TG 18:0_18:0_22:6

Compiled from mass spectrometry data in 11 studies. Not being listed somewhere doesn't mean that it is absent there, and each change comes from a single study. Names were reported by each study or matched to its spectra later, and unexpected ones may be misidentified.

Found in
basal ganglia (Mus musculus) — 2 studies
cerebellum (Mus musculus) — 2 studies
cerebral cortex (Mus musculus) — 2 studies
hippocampus (Mus musculus) — 2 studies
hypothalamus (Mus musculus) — 2 studies
medulla (Mus musculus) — 2 studies
midbrain (Mus musculus) — 2 studies
olfactory bulb (Mus musculus) — 2 studies
pons (Mus musculus) — 2 studies
thalamus (Mus musculus) — 2 studies
skeletal muscle (Danio rerio) — 1 study
whole body (Haemonchus contortus) — 1 study
HCT116 spheroids (Homo sapiens) — 1 study
HT-29 spheroids (Homo sapiens) — 1 study
brown adipose tissue (Mus musculus) — 1 study
kidney (Mus musculus) — 1 study
adipose tissue (Mus musculus) — 1 study
CD8+ T cells (Mus musculus) — 1 study
bone marrow-derived macrophages (Mus musculus) — 1 study
hippocampus (Rattus norvegicus) — 1 study
gastrocnemius muscle (Rattus norvegicus) — 1 study
heart (Rattus norvegicus) — 1 study

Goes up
SCD inhibitor CAY10566 vs vehicle, both on low oleic acid diet, in blood plasma of B16F10 melanoma-bearing C57BL/6 mice: 3.1x (n=6)
LPS plus IFNγ vs untreated, in bone marrow-derived macrophages from mice: 3.1x (n=4)

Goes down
Fads2 knockout vs wild type, in brown adipose tissue of 8-10 week old male C57BL/6J mice: 5.4x (n=3)
phosphoethanolamine (1 day) vs control medium, in activated OT-I CD8+ T cells from mice expanded in culture: 1.5x (n=5)